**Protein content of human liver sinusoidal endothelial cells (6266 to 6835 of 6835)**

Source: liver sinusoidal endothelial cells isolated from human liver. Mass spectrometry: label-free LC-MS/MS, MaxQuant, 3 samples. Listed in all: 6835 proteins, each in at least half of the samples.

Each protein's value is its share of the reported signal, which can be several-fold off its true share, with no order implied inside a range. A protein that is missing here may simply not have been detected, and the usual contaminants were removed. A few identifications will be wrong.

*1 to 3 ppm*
A0A0G2JMR0
ABCA1 – Phospholipid-transporting ATPase ABCA1
ABCC10 – ATP-binding cassette sub-family C member 10
ABHD4 – (Lyso)-N-acylphosphatidylethanolamine lipase
ACTR6 – Actin-related protein 6
ADCY9 – Adenylate cyclase type 9
ADGRG6 – Adhesion G-protein coupled receptor G6
AHDC1 – Transcription factor Gibbin
ALG14 – UDP-N-acetylglucosamine transferase subunit ALG14
ALKBH6 – Probable RNA/DNA demethylase ALKBH6
ANAPC11 – Anaphase-promoting complex subunit 11
ANKRD27 – Ankyrin repeat domain-containing protein 27
ANKRD40 – Ankyrin repeat domain-containing protein 40
ARL14EP – ARL14 effector protein
ASNSD1 – Asparagine synthetase domain-containing protein 1
ATP13A2 – Polyamine-transporting ATPase 13A2
ATRAID – All-trans retinoic acid-induced differentiation factor
BOLA1 – BolA-like protein 1
BOLA3 – BolA-like protein 3
BRD7 – Bromodomain-containing protein 7
BRF1 – Transcription factor IIIB 90 kDa subunit
C5orf22 – UPF0489 protein C5orf22
CABIN1 – Calcineurin-binding protein cabin-1
CAMSAP1 – Calmodulin-regulated spectrin-associated protein 1
CAND2 – Cullin-associated NEDD8-dissociated protein 2
CBLB – E3 ubiquitin-protein ligase CBL-B
CBX6 – Chromobox protein homolog 6
CCDC32 – Coiled-coil domain-containing protein 32
CCDC59 – Thyroid transcription factor 1-associated protein 26
CCDC61 – Centrosomal protein CCDC61
CCDC71 – Coiled-coil domain-containing protein 71
CCDC8 – Coiled-coil domain-containing protein 8
CCDC80 – Coiled-coil domain-containing protein 80
CCNQ – Cyclin-Q
CDC37L1 – Hsp90 co-chaperone Cdc37-like 1
CENPF – Centromere protein F
CHST2 – Carbohydrate sulfotransferase 2
CHST3 – Carbohydrate sulfotransferase 3
CLASRP – CLK4-associating serine/arginine rich protein
CLEC1B – C-type lectin domain family 1 member B
CLN8 – Protein CLN8
CNOT4 – CCR4-NOT transcription complex subunit 4
CNOT7 – CCR4-NOT transcription complex subunit 7
CNTROB – Centrobin
COLEC10 – Collectin-10
CROT – Peroxisomal carnitine O-octanoyltransferase
DCP1B – mRNA-decapping enzyme 1B
DDHD1 – Phospholipase DDHD1
DEPTOR – DEP domain-containing mTOR-interacting protein
DGKQ – Diacylglycerol kinase theta
DHRS13 – Dehydrogenase/reductase SDR family member 13
DHX32 – Putative pre-mRNA-splicing factor ATP-dependent RNA helicase DHX32
DIPK1B – Divergent protein kinase domain 1B
DNM3 – Dynamin-3
DOK1 – Docking protein 1
DSN1 – Kinetochore-associated protein DSN1 homolog
DVL3 – Segment polarity protein dishevelled homolog DVL-3
DYNC2I2 – Cytoplasmic dynein 2 intermediate chain 2
EDEM1 – ER degradation-enhancing alpha-mannosidase-like protein 1
EGFL7 – Epidermal growth factor-like protein 7
ESS2 – Splicing factor ESS-2 homolog
EYA3 – Protein phosphatase EYA3
FAM124B – Protein FAM124B
FAM3A – Protein FAM3A
FBXW9 – F-box/WD repeat-containing protein 9
FCHSD1 – F-BAR and double SH3 domains protein 1
FEZ2 – Fasciculation and elongation protein zeta-2
FMNL1 – Formin-like protein 1
FUT1 – Galactoside alpha-(1,2)-fucosyltransferase 1
FZD6 – Frizzled-6
GALNT14 – Polypeptide N-acetylgalactosaminyltransferase 14
GARRE1 – Granule associated Rac and RHOG effector protein 1
GDAP1 – Ganglioside-induced differentiation-associated protein 1
GGT1/GGT3P/GGT2P – Glutathione hydrolase 1 proenzyme
GLI2 – Zinc finger protein GLI2
GMEB1 – Glucocorticoid modulatory element-binding protein 1
GSTM2 – Glutathione S-transferase Mu 2
HAL – Histidine ammonia-lyase
HFE – Hereditary hemochromatosis protein
HHIP – Hedgehog-interacting protein
HMGN4 – High mobility group nucleosome-binding domain-containing protein 4
HSCB – Iron-sulfur cluster co-chaperone protein HscB
HSPA4L – Heat shock 70 kDa protein 4L
IFFO2/IFFO1 – Intermediate filament family orphan 2
IFT172 – Intraflagellar transport protein 172 homolog
IFT20 – Intraflagellar transport protein 20 homolog
IGF1R – Insulin-like growth factor 1 receptor
ING5/ING4 – Inhibitor of growth protein 5
INO80B – INO80 complex subunit B
INPP5B – Type II inositol 1,4,5-trisphosphate 5-phosphatase
ISG20L2 – Interferon-stimulated 20 kDa exonuclease-like 2
ITPRIPL2 – Inositol 1,4,5-trisphosphate receptor-interacting protein-like 2
JMJD8 – JmjC domain-containing protein 8
KANSL2 – KAT8 regulatory NSL complex subunit 2
KAT5 – Histone acetyltransferase KAT5
KBTBD4 – Kelch repeat and BTB domain-containing protein 4
KCTD10 – BTB/POZ domain-containing adapter for CUL3-mediated RhoA degradation protein 3
KCTD2 – BTB/POZ domain-containing protein KCTD2
KDM5B – Lysine-specific demethylase 5B
KLHDC4 – Kelch domain-containing protein 4
KPTN – KICSTOR complex protein kaptin
L3MBTL2 – Lethal(3)malignant brain tumor-like protein 2
L3MBTL3 – Lethal(3)malignant brain tumor-like protein 3
LLGL2 – LLGL scribble cell polarity complex component 2
LOXL4 – Lysyl oxidase homolog 4
LPIN2 – Phosphatidate phosphatase LPIN2
LTBP3 – Latent-transforming growth factor beta-binding protein 3
LTBR – Tumor necrosis factor receptor superfamily member 3
MACROH2A2 – Core histone macro-H2A.2
MANBA – Beta-mannosidase
MAP2K6 – Dual specificity mitogen-activated protein kinase kinase 6
MARF1 – Meiosis regulator and mRNA stability factor 1
MBP – Myelin basic protein
MED28 – Mediator of RNA polymerase II transcription subunit 28
MED8 – Mediator of RNA polymerase II transcription subunit 8
MFNG/HSD11B2 – Beta-1,3-N-acetylglucosaminyltransferase manic fringe
MFSD8 – Major facilitator superfamily domain-containing protein 8
MINDY3 – Ubiquitin carboxyl-terminal hydrolase MINDY-3
MITD1 – MIT domain-containing protein 1
MKLN1 – Muskelin
MOSPD1 – Motile sperm domain-containing protein 1
MPEG1 – Macrophage-expressed gene 1 protein
MRPL54 – Large ribosomal subunit protein mL54
MTERF4 – Transcription termination factor 4, mitochondrial
MTG2 – Mitochondrial ribosome-associated GTPase 2
MTMR10 – Myotubularin-related protein 10
MX2 – Interferon-induced GTP-binding protein Mx2
NACC2 – Nucleus accumbens-associated protein 2
NOA1 – Nitric oxide-associated protein 1
NR2C2 – Nuclear receptor subfamily 2 group C member 2
NRDE2 – Nuclear exosome regulator NRDE2
NSL1 – Kinetochore-associated protein NSL1 homolog
OARD1 – ADP-ribose glycohydrolase OARD1
PAFAH2 – Platelet-activating factor acetylhydrolase 2, cytoplasmic
PANK2 – Pantothenate kinase 2, mitochondrial
PAXIP1 – PAX-interacting protein 1
PDZD11 – PDZ domain-containing protein 11
PEX10 – Peroxisome biogenesis factor 10
PFKFB1 – 6-phosphofructo-2-kinase/fructose-2,6-bisphosphatase 1
PHF2 – Lysine-specific demethylase PHF2
PHKA2 – Phosphorylase b kinase regulatory subunit alpha, liver isoform
PHYKPL – 5-phosphohydroxy-L-lysine phospho-lyase
PICK1 – PRKCA-binding protein
PLEKHA4 – Pleckstrin homology domain-containing family A member 4
POLA1 – DNA polymerase alpha catalytic subunit
POLB – DNA polymerase beta
POU2F1 – POU domain, class 2, transcription factor 1
PPP2R2D – Serine/threonine-protein phosphatase 2A 55 kDa regulatory subunit B delta isoform
PRMT9 – Protein arginine N-methyltransferase 9
PSMG3 – Proteasome assembly chaperone 3
RAB24 – Ras-related protein Rab-24
RAB3IL1 – Guanine nucleotide exchange factor for Rab-3A
RABL2A/RABL2B – Rab-like protein 2A
RASGRF2 – Ras-specific guanine nucleotide-releasing factor 2
RASSF8 – Ras association domain-containing protein 8
RCE1 – CAAX prenyl protease 2
RHBDF2 – Inactive rhomboid protein 2
RIOK1 – Serine/threonine-protein kinase RIO1
RMND1 – Required for meiotic nuclear division protein 1 homolog
RMND5B – E3 ubiquitin-protein transferase RMND5B
RNASEH2A – Ribonuclease H2 subunit A
RNF139 – E3 ubiquitin-protein ligase RNF139
RNPC3 – RNA-binding region-containing protein 3
RP9 – Retinitis pigmentosa 9 protein
RSAD1 – Radical S-adenosyl methionine domain-containing protein 1, mitochondrial
RSRC2 – Arginine/serine-rich coiled-coil protein 2
RUSC1 – AP-4 complex accessory subunit RUSC1
RYR2/RYR3 – Ryanodine receptor 2
S1PR2 – Sphingosine 1-phosphate receptor 2
SAV1 – Protein salvador homolog 1
SCARA3 – Scavenger receptor class A member 3
SCRN3 – Secernin-3
SCYL3 – Protein-associating with the carboxyl-terminal domain of ezrin
SDC4 – Syndecan-4
SEC61A2 – Protein transport protein Sec61 subunit alpha isoform 2
SEPTIN5 – Septin-5
SGSM3 – Small G protein signaling modulator 3
SIGIRR – Single Ig IL-1-related receptor
SIPA1L3 – Signal-induced proliferation-associated 1-like protein 3
SLC35C1 – GDP-fucose transporter 1
SLC46A1 – Proton-coupled folate transporter
SLC6A6 – Sodium- and chloride-dependent taurine transporter
SMIM13 – Small integral membrane protein 13
SMYD2 – N-lysine methyltransferase SMYD2
SNX19 – Sorting nexin-19
SOX17 – Transcription factor SOX-17
SPATA18 – Mitochondria-eating protein
SRC – Proto-oncogene tyrosine-protein kinase Src
ST3GAL6 – Type 2 lactosamine alpha-2,3-sialyltransferase
ST7 – Suppressor of tumorigenicity 7 protein
STS – Steryl-sulfatase
STXBP4 – Syntaxin-binding protein 4
SUPT3H – Transcription initiation protein SPT3 homolog
TARS3 – Threonine--tRNA ligase 2, cytoplasmic
TBC1D2 – TBC1 domain family member 2A
TBXA2R – Thromboxane A2 receptor
TCF12 – Transcription factor 12
TDRD3 – Tudor domain-containing protein 3
TECPR2 – Tectonin beta-propeller repeat-containing protein 2
TFPI – Tissue factor pathway inhibitor
THAP12 – 52 kDa repressor of the inhibitor of the protein kinase
THBS4 – Thrombospondin-4
THNSL1 – Threonine synthase-like 1
TINF2 – TERF1-interacting nuclear factor 2
TLN2 – Talin-2
TMEM230 – Transmembrane protein 230
TMLHE – Trimethyllysine dioxygenase, mitochondrial
TNXB – Tenascin-X
TOP3B – DNA topoisomerase 3-beta-1
TOR3A – Torsin-3A
TPCN2 – Two pore channel protein 2
TRAPPC13 – Trafficking protein particle complex subunit 13
TRIM2 – Tripartite motif-containing protein 2
TRIM44 – Tripartite motif-containing protein 44
TRNAU1AP – tRNA selenocysteine 1-associated protein 1
TTC17 – Tetratricopeptide repeat protein 17
TTC39B – Tetratricopeptide repeat protein 39B
TTC5 – Tetratricopeptide repeat protein 5
TUSC3 – Dolichyl-diphosphooligosaccharide--protein glycosyltransferase subunit TUSC3
TXNIP – Thioredoxin-interacting protein
UNG – Uracil-DNA glycosylase
USP30 – Ubiquitin carboxyl-terminal hydrolase 30
USP32 – Ubiquitin carboxyl-terminal hydrolase 32
VAMP4 – Vesicle-associated membrane protein 4
VPS13B – Intermembrane lipid transfer protein VPS13B
WDR62 – WD repeat-containing protein 62
WRAP53 – Telomerase Cajal body protein 1
WWC3 – Protein WWC3
WWOX – WW domain-containing oxidoreductase
YEATS2 – YEATS domain-containing protein 2
YEATS4 – YEATS domain-containing protein 4
ZDHHC17 – Palmitoyltransferase ZDHHC17
ZDHHC3 – Palmitoyltransferase ZDHHC3
ZMAT2 – Zinc finger matrin-type protein 2
ZNF281 – Zinc finger protein 281
ZNF330 – Zinc finger protein 330
ZNF511 – Zinc finger protein 511
ZNF524 – Zinc finger protein 524
ZNF580 – Zinc finger protein 580
ZNF622 – Cytoplasmic 60S subunit biogenesis factor ZNF622
ZNG1A/ZNG1B/ZNG1E/… – Zinc-regulated GTPase metalloprotein activator 1A
ZSCAN18 – Zinc finger and SCAN domain-containing protein 18

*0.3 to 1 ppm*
AAGAB – Alpha- and gamma-adaptin-binding protein p34
ABTB1 – Ankyrin repeat and BTB/POZ domain-containing protein 1
ADAMTS2 – A disintegrin and metalloproteinase with thrombospondin motifs 2
AFG1L – AFG1-like ATPase
AGA – N(4)-(beta-N-acetylglucosaminyl)-L-asparaginase
AIG1 – Androgen-induced gene 1 protein
AK5 – Adenylate kinase isoenzyme 5
AKAP11 – A-kinase anchor protein 11
ALDH3B1 – Aldehyde dehydrogenase family 3 member B1
ANK2 – Ankyrin-2
ANKH – Mineralization regulator ANKH
ANKRD10 – Ankyrin repeat domain-containing protein 10
ANXA10 – Annexin A10
AP3B2 – AP-3 complex subunit beta-2
AP3M2 – AP-3 complex subunit mu-2
AP4S1 – AP-4 complex subunit sigma-1
AP5M1 – AP-5 complex subunit mu-1
APBB1 – Amyloid beta precursor protein binding family B member 1
APC – Adenomatous polyposis coli protein
ARHGEF11 – Rho guanine nucleotide exchange factor 11
ARID5B – AT-rich interactive domain-containing protein 5B
ARK2N – Protein ARK2N
ATF7 – Cyclic AMP-dependent transcription factor ATF-7
ATP6V0D2 – V-type proton ATPase subunit d 2
ATRIP – ATR-interacting protein
B4GAT1 – Beta-1,4-glucuronyltransferase 1
BANP – Protein BANP
BBC3 – Bcl-2-binding component 3, isoforms 1/2
BCLAF3 – BCLAF1 and THRAP3 family member 3
BORCS7 – BLOC-1-related complex subunit 7
BRAF – Serine/threonine-protein kinase B-raf
BRWD1 – Bromodomain and WD repeat-containing protein 1
C1orf174 – UPF0688 protein C1orf174
C1QTNF1 – Complement C1q tumor necrosis factor-related protein 1
C1RL – Complement C1r subcomponent-like protein
C3orf33 – Protein C3orf33
C3orf38 – Uncharacterized protein C3orf38
CASTOR2 – Cytosolic arginine sensor for mTORC1 subunit 2
CCDC85C – Coiled-coil domain-containing protein 85C
CCDC97 – Coiled-coil domain-containing protein 97
CCNT2 – Cyclin-T2
CDK14/CDK15 – Cyclin-dependent kinase 14
CEP44 – Centrosomal protein of 44 kDa
CEP85 – Centrosomal protein of 85 kDa
CHCHD7 – Coiled-coil-helix-coiled-coil-helix domain-containing protein 7
CILP – Cartilage intermediate layer protein 1
CLOCK – Circadian locomoter output cycles protein kaput
CMPK2 – UMP-CMP kinase 2, mitochondrial
COMTD1 – Catechol O-methyltransferase domain-containing protein 1
CPA4 – Carboxypeptidase A4
CPEB4 – Cytoplasmic polyadenylation element-binding protein 4
CRADD – Death domain-containing protein CRADD
CRLS1 – Cardiolipin synthase (CMP-forming)
CRY1/CRY2 – Cryptochrome-1
CSF1 – Macrophage colony-stimulating factor 1
CTBS – Di-N-acetylchitobiase
CYB561 – Transmembrane ascorbate-dependent reductase CYB561
CYLD – Ubiquitin carboxyl-terminal hydrolase CYLD
DAB2IP – Disabled homolog 2-interacting protein
DCAF10 – DDB1- and CUL4-associated factor 10
DDO – D-aspartate oxidase
DDX59 – Probable ATP-dependent RNA helicase DDX59
DMXL2 – DmX-like protein 2
DOK3 – Docking protein 3
DTL – Denticleless protein homolog
DTNB – Dystrobrevin beta
DTNBP1 – Dysbindin
DYNC1I1 – Cytoplasmic dynein 1 intermediate chain 1
ECE2 – Endothelin-converting enzyme 2
EIF2AK3 – Eukaryotic translation initiation factor 2-alpha kinase 3
EMILIN2 – EMILIN-2
ENOSF1 – Mitochondrial enolase superfamily member 1
ENPP1 – Ectonucleotide pyrophosphatase/phosphodiesterase family member 1
ENTPD7 – Ectonucleoside triphosphate diphosphohydrolase 7
ERBB2 – Receptor tyrosine-protein kinase erbB-2
ERICH1 – Glutamate-rich protein 1
ETNK1 – Ethanolamine kinase 1
EXOG – Nuclease EXOG, mitochondrial
FAM193A – Protein FAM193A
FAM219B – Protein FAM219B
FAM83H – Protein FAM83H
FAM98C – Protein FAM98C
FBRS – Probable fibrosin-1
FBXL15 – F-box/LRR-repeat protein 15
FBXL19 – F-box/LRR-repeat protein 19
FBXL20 – F-box/LRR-repeat protein 20
FBXO4 – F-box only protein 4
FBXO42 – F-box only protein 42
FBXO44 – F-box only protein 44
FICD – Protein adenylyltransferase FICD
FLYWCH1 – FLYWCH-type zinc finger-containing protein 1
FOXRED2 – FAD-dependent oxidoreductase domain-containing protein 2
FUT4 – Alpha-(1,3)-fucosyltransferase 4
GALNT10 – Polypeptide N-acetylgalactosaminyltransferase 10
GDPD1 – Lysophospholipase D GDPD1
GDPGP1 – GDP-D-glucose phosphorylase 1
GNA12 – Guanine nucleotide-binding protein subunit alpha-12
GNL3L – Guanine nucleotide-binding protein-like 3-like protein
GORAB – RAB6-interacting golgin
GPRIN3 – G protein-regulated inducer of neurite outgrowth 3
GRAMD1C – Protein Aster-C
H2AX/H2AC1 – Histone H2AX
HDAC4 – Histone deacetylase 4
HHIPL1 – HHIP-like protein 1
HPS1 – BLOC-3 complex member HPS1
IBTK – Inhibitor of Bruton tyrosine kinase
ICAM3 – Intercellular adhesion molecule 3
IFIH1 – Interferon-induced helicase C domain-containing protein 1
IFT80/TRIM59 – Intraflagellar transport protein 80 homolog
IFT81 – Intraflagellar transport protein 81 homolog
IL17RA – Interleukin-17 receptor A
INSIG2 – Insulin-induced gene 2 protein
ISCA2 – Iron-sulfur cluster assembly 2 homolog, mitochondrial
JMJD1C – Probable JmjC domain-containing histone demethylation protein 2C
KAT6A – Histone acetyltransferase KAT6A
KATNAL1 – Katanin p60 ATPase-containing subunit A-like 1
KDM1B – Lysine-specific histone demethylase 2
KIAA0319L – Dyslexia-associated protein KIAA0319-like protein
KIF16B – Kinesin-like protein KIF16B
KIF21A – Kinesin-like protein KIF21A
KLF13 – Krueppel-like factor 13
KLHL21 – Kelch-like protein 21
KMT2B – Histone-lysine N-methyltransferase 2B
KSR1 – Kinase suppressor of Ras 1
LACC1 – Purine nucleoside phosphorylase LACC1
LATS1 – Serine/threonine-protein kinase LATS1
LCMT2 – tRNA wybutosine-synthesizing protein 4
LDB1 – LIM domain-binding protein 1
LPAR1 – Lysophosphatidic acid receptor 1
LRRC42 – Leucine-rich repeat-containing protein 42
LRRIQ4 – Leucine-rich repeat and IQ domain-containing protein 4
MARS2 – Methionine--tRNA ligase, mitochondrial
MAST2 – Microtubule-associated serine/threonine-protein kinase 2
MBD1 – Methyl-CpG-binding domain protein 1
MBIP – MAP3K12-binding inhibitory protein 1
MBTPS1 – Membrane-bound transcription factor site-1 protease
MELTF – Melanotransferrin
MFSD3 – Major facilitator superfamily domain-containing protein 3
MFSD9 – Major facilitator superfamily domain-containing protein 9
MGAT4B – Alpha-1,3-mannosyl-glycoprotein 4-beta-N-acetylglucosaminyltransferase B
MID1IP1 – Mid1-interacting protein 1
MIGA1 – Mitoguardin 1
MITF – Microphthalmia-associated transcription factor
MRM1 – rRNA methyltransferase 1, mitochondrial
MTA3 – Metastasis-associated protein MTA3
MTFMT – Methionyl-tRNA formyltransferase, mitochondrial
MTRF1L – Peptide chain release factor 1-like, mitochondrial
MTSS1 – Protein MTSS 1
MUS81 – Structure-specific endonuclease subunit MUS81
MYH2 – Myosin-2
MYO19 – Unconventional myosin-XIX
MZT1 – Mitotic-spindle organizing protein 1
NAV2 – Neuron navigator 2
NCOA4 – Nuclear receptor coactivator 4
NDST2 – Bifunctional heparan sulfate N-deacetylase/N-sulfotransferase 2
NEDD4L – E3 ubiquitin-protein ligase NEDD4-like
NEK1 – Serine/threonine-protein kinase Nek1
NFAT5 – Nuclear factor of activated T-cells 5
NFIX – Nuclear factor 1 X-type
NFX1 – Transcriptional repressor NF-X1
NINJ1 – Ninjurin-1
NLRP2 – NACHT, LRR and PYD domains-containing protein 2
NMRK1 – Nicotinamide riboside kinase 1
NOCT – Nocturnin
NPAT – Protein NPAT
NPHP3 – Nephrocystin-3
NPHP4 – Nephrocystin-4
NR1H2 – Oxysterols receptor LXR-beta
NRROS – Transforming growth factor beta activator LRRC33
NSMAF – Protein FAN
OBSL1 – Obscurin-like protein 1
OMA1 – Metalloendopeptidase OMA1, mitochondrial
ORC6 – Origin recognition complex subunit 6
OST4 – Dolichyl-diphosphooligosaccharide--protein glycosyltransferase subunit 4
OSTM1 – Osteopetrosis-associated transmembrane protein 1
OTULINL – Inactive ubiquitin thioesterase OTULINL
P3H2 – Prolyl 3-hydroxylase 2
PACC1 – Proton-activated chloride channel
PACSIN3 – Protein kinase C and casein kinase substrate in neurons protein 3
PAN3 – PAN2-PAN3 deadenylation complex subunit PAN3
PAPOLG – Poly(A) polymerase gamma
PAXX – Protein PAXX
PER1 – Period circadian protein homolog 1
PEX11G – Peroxisomal membrane protein 11C
PFKFB2 – 6-phosphofructo-2-kinase/fructose-2,6-bisphosphatase 2
PHF12 – PHD finger protein 12
PIAS4 – E3 SUMO-protein ligase PIAS4
PITPNC1 – Cytoplasmic phosphatidylinositol transfer protein 1
PITPNM3 – Membrane-associated phosphatidylinositol transfer protein 3
PLCD3 – 1-phosphatidylinositol 4,5-bisphosphate phosphodiesterase delta-3
PLEKHO1 – Pleckstrin homology domain-containing family O member 1
PLTP – Phospholipid transfer protein
POLD3 – DNA polymerase delta subunit 3
POLR3F – DNA-directed RNA polymerase III subunit RPC6
PRDM10 – PR domain zinc finger protein 10
PRKD1 – Serine/threonine-protein kinase D1
PROSER2 – Proline and serine-rich protein 2
PRUNE1 – Exopolyphosphatase PRUNE1
PTP4A1/PTP4A2 – Protein tyrosine phosphatase type IVA 1
PTPRK – Receptor-type tyrosine-protein phosphatase kappa
PXMP4 – Peroxisomal membrane protein 4
QTRT2 – Queuine tRNA-ribosyltransferase accessory subunit 2
RAB20 – Ras-related protein Rab-20
RANBP9 – Ran-binding protein 9
RAPGEF3 – Rap guanine nucleotide exchange factor 3
RBFA – Putative ribosome-binding factor A, mitochondrial
RBM38/RBM24 – RNA-binding protein 38
RBMXL1 – RNA binding motif protein, X-linked-like-1
RC3H1 – Roquin-1
REL – Proto-oncogene c-Rel
RELB – Transcription factor RelB
RFFL – E3 ubiquitin-protein ligase rififylin
RIC1 – Guanine nucleotide exchange factor subunit RIC1
RLIM – E3 ubiquitin-protein ligase RLIM
RMI2 – RecQ-mediated genome instability protein 2
RNASEL – 2-5A-dependent ribonuclease
RNF138 – E3 ubiquitin-protein ligase RNF138
RNF149 – E3 ubiquitin-protein ligase RNF149
RNF167 – E3 ubiquitin-protein ligase RNF167
RNF5 – E3 ubiquitin-protein ligase RNF5
RPE – Ribulose-phosphate 3-epimerase
RREB1 – Ras-responsive element-binding protein 1
RSBN1 – Lysine-specific demethylase 9
RYBP – RING1 and YY1-binding protein
SDC2 – Syndecan-2
SDC3 – Syndecan-3
SECISBP2L – Selenocysteine insertion sequence-binding protein 2-like
SEPTIN4 – Septin-4
SERPINF1 – Pigment epithelium-derived factor
SETD2 – Histone-lysine N-methyltransferase SETD2
SETMAR – Histone-lysine N-methyltransferase SETMAR
SFT2D2 – Vesicle transport protein SFT2B
SHISA4 – Protein shisa-4
SIPA1L2 – Signal-induced proliferation-associated 1-like protein 2
SLC19A2 – Thiamine transporter 1
SLC22A23 – Solute carrier family 22 member 23
SLC25A25 – Mitochondrial adenyl nucleotide antiporter SLC25A25
SLC25A46 – Mitochondrial outer membrane protein SLC25A46
SLC25A51/SLC25A52 – Mitochondrial nicotinamide adenine dinucleotide transporter SLC25A51
SLC26A2 – Sulfate transporter
SLC35C2 – Solute carrier family 35 member C2
SLC35D2 – Nucleotide sugar transporter SLC35D2
SLC37A2 – Glucose-6-phosphate exchanger SLC37A2
SLC67A1 – Solute carrier family 67 member A1
SMPD2 – Sphingomyelin phosphodiesterase 2
SPHK2 – Sphingosine kinase 2
SPIRE1 – Protein spire homolog 1
STIMATE – Store-operated calcium entry regulator STIMATE
STON2 – Stonin-2
SUFU – Suppressor of fused homolog
TAB2 – TGF-beta-activated kinase 1 and MAP3K7-binding protein 2
TAF1 – Transcription initiation factor TFIID subunit 1
TAF2 – Transcription initiation factor TFIID subunit 2
TAF7 – Transcription initiation factor TFIID subunit 7
TANGO6 – Transport and Golgi organization protein 6 homolog
TANK – TRAF family member-associated NF-kappa-B activator
TBC1D9 – TBC1 domain family member 9
TBKBP1 – TANK-binding kinase 1-binding protein 1
TCP11L2 – T-complex protein 11-like protein 2
TCTA – T-cell leukemia translocation-altered gene protein
TCTN3 – Tectonic-3
TENT2 – Poly(A) RNA polymerase GLD2
TEX2 – Testis-expressed protein 2
THEMIS2 – Protein THEMIS2
TLE1/TLE4 – Transducin-like enhancer protein 1
TMEM141 – Transmembrane protein 141
TMEM171 – Transmembrane protein 171
TMEM186 – Transmembrane protein 186
TMEM223 – Transmembrane protein 223
TMEM233 – Transmembrane protein 233
TMEM254 – Transmembrane protein 254
TMEM47 – Transmembrane protein 47
TMEM53 – Transmembrane protein 53
TMEM9B – Transmembrane protein 9B
TMOD1 – Tropomodulin-1
TNIP1 – TNFAIP3-interacting protein 1
TPRN – Taperin
TRAF3IP1 – TRAF3-interacting protein 1
TRAPPC14 – Trafficking protein particle complex subunit 14
TSPAN31 – Tetraspanin-31
TSPYL5 – Testis-specific Y-encoded-like protein 5
TTC21B – Tetratricopeptide repeat protein 21B
UBE2F – NEDD8-conjugating enzyme UBE2F
UIMC1 – BRCA1-A complex subunit RAP80
ULK1 – Serine/threonine-protein kinase ULK1
UQCC6 – Ubiquinol-cytochrome c reductase complex assembly factor 6
USP35 – Ubiquitin carboxyl-terminal hydrolase 35
UST – Uronyl 2-sulfotransferase
UXT – Protein UXT
VCAM1 – Vascular cell adhesion protein 1
VPS37C – Vacuolar protein sorting-associated protein 37C
VRK3 – Serine/threonine-protein kinase VRK3
WDFY2 – WD repeat and FYVE domain-containing protein 2
WDR25 – WD repeat-containing protein 25
ZBTB10 – Zinc finger and BTB domain-containing protein 10
ZBTB11 – Zinc finger and BTB domain-containing protein 11
ZBTB20 – Zinc finger and BTB domain-containing protein 20
ZBTB7B – Zinc finger and BTB domain-containing protein 7B
ZC3H3 – Zinc finger CCCH domain-containing protein 3
ZDHHC6 – Palmitoyltransferase ZDHHC6
ZER1 – Protein zer-1 homolog
ZFTRAF1 – Zinc finger TRAF-type-containing protein 1
ZGPAT – Zinc finger CCCH-type with G patch domain-containing protein
ZKSCAN1 – Zinc finger protein with KRAB and SCAN domains 1
ZMYND11 – Zinc finger MYND domain-containing protein 11
ZNF280D/ZNF280C – Zinc finger protein 280D
ZNF316 – Zinc finger protein 316
ZNF384 – Zinc finger protein 384
ZNF444 – Zinc finger protein 444
ZNF581 – Zinc finger protein 581

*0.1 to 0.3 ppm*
ANTKMT – Adenine nucleotide translocase lysine N-methyltransferase
B3GNT9 – UDP-GlcNAc:betaGal beta-1,3-N-acetylglucosaminyltransferase 9
BACE1 – Beta-secretase 1
BBS7 – BBSome complex member BBS7
BRMS1 – Breast cancer metastasis-suppressor 1
CXXC1 – CXXC-type zinc finger protein 1
HACE1 – E3 ubiquitin-protein ligase HACE1
NUAK2 – NUAK family SNF1-like kinase 2
PAG1 – Phosphoprotein associated with glycosphingolipid-enriched microdomains 1
PLAU – Urokinase-type plasminogen activator
SAMD4A – Protein Smaug homolog 1
SFMBT1 – Scm-like with four MBT domains protein 1
SLC66A2 – Solute carrier family 66 member 2
SYBU – Syntabulin
TMEM39A – Transmembrane protein 39A
TXNDC16 – Thioredoxin domain-containing protein 16
ZBTB17 – Zinc finger and BTB domain-containing protein 17

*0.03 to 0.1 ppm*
SNX30 – Sorting nexin-30